Saccharomyces cerevisiae YKL033W-A (Probable pseudouridine-5'-phosphatase YKL033W-A)

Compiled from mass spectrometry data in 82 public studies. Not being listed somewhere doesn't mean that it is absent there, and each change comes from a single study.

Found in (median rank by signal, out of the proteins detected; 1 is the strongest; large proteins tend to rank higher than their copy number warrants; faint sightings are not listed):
  cultured cells — no. 850 of 3000 (76 studies, middle half 660 to 1000)
  colonies — no. 1100 of 2500 (1 study)
  meiotic cells — no. 1300 of 2600 (1 study)

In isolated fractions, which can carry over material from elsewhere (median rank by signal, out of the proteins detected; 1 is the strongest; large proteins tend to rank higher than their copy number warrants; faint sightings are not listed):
  cultured cells, nucleus — no. 230 of 3300 (1 study)
  cultured cells, cytosol — no. 500 of 2600 (1 study)
  cultured cells, soluble fraction — no. 610 of 2700 (2 studies, 580 to 630)

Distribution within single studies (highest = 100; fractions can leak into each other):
  fractions of cultured cells: whole 100, carbonate-washed membranes 79, ER membranes, Rtn1 immunoisolation 50, crude membranes 47
  fractions of cultured cells: 30 kDa filter retentate 100, 50 kDa filter retentate 62, 100 kDa filter retentate 41
  fractions of cultured cells: cytosol 100, 3,000 g pellet 23, 1,000 g pellet 21, 6,000 g pellet 21, down to 78,000 g pellet 1

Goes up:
  Hsf1 depletion with Msn2/Msn4 deletion vs wild type, at 37 °C for 60 min, in Saccharomyces cerevisiae cells: 10× (n=3)
  42 °C for 30 min vs 25 °C, control strain, in Saccharomyces cerevisiae anchor-away strain cells: 3.5× (n=3)
  42 °C for 30 min vs 25 °C, Hsf1-depleted Msn2/4-deleted cells, in Saccharomyces cerevisiae anchor-away strain cells: 5.7× (n=3)
  pho81 deletion vs wild type, both under phosphate starvation, in Saccharomyces cerevisiae W303-derived yeast cells: 1.9× (n=3)
  atg13 pho81 double deletion vs wild type, both under phosphate starvation, in Saccharomyces cerevisiae W303-derived yeast cells: 1.9× (n=3)
  desiccated and rehydrated soluble fraction vs total lysate, in clarified lysate of Saccharomyces cerevisiae BY4742 cells from log-phase culture: 1.9× (n=3)

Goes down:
  tunicamycin (4 h) vs untreated, in wild-type Saccharomyces cerevisiae cells grown in SCD medium: 1.6× (n=4)
  42 °C for 30 min vs 25 °C, in soluble fraction of Saccharomyces cerevisiae cultures: 2.6× (n=6)
  46 °C for 10 min vs 25 °C, in soluble fraction of Saccharomyces cerevisiae cultures: 21× (n=3)
  46 °C for 30 min vs 25 °C, in soluble fraction of Saccharomyces cerevisiae cultures: 130× (n=3)
  42 °C for 60 min vs 25 °C, wild type, in Saccharomyces cerevisiae cells: 4.7× (n=3)
  Hsf1 depletion with Msn2/Msn4 deletion vs wild type, at 42 °C for 60 min, in Saccharomyces cerevisiae cells: quantified only in WT soluble 42C (n=3)
  ethanol vs glucose as carbon source, wild type, in Saccharomyces cerevisiae cells: 2.6× (n=4)
  prior heat shock vs no heat shock, 1 h glucose starvation, in haploid Saccharomyces cerevisiae cells grown in SCD medium: 1.6× (n=4)
  prior heat shock vs no heat shock, 20 h glucose starvation, in haploid Saccharomyces cerevisiae cells grown in SCD medium: 2.3× (n=4)